== Chlamydomonas reinhardtii CHLRE_17g734200v5 Aminotransferase class I/classII large domain-containing protein ==

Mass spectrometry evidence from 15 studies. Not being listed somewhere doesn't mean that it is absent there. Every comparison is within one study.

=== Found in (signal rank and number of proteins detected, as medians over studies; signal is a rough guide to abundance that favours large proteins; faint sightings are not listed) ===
cultured cells [rank 270 of 2600 (12 studies, middle half 160 to 350)]

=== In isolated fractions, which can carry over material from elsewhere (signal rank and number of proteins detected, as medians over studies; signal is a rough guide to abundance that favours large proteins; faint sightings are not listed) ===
cultured cells, membranes [rank 490 of 1800 (1 study)]
cultured cells, thylakoids [rank 640 of 2200 (1 study)]

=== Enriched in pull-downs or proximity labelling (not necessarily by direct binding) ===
anti-HA pull-downs of plastid ribosomes (uL5c-HA) from Chlamydomonas reinhardtii CC-1690 cells vs anti-HA pull-downs from Chlamydomonas reinhardtii CC-1690 cells without HA-tagged protein; uL5c-HA pull-down vs untagged control, both at 25 °C: 12x (n=3)
anti-HA pull-downs of plastid ribosomes (uL5c-HA) from Chlamydomonas reinhardtii CC-1690 cells vs anti-HA pull-downs from Chlamydomonas reinhardtii CC-1690 cells without HA-tagged protein; uL5c-HA pull-down vs untagged control, both after 180 min at 40 °C: 17x (n=3)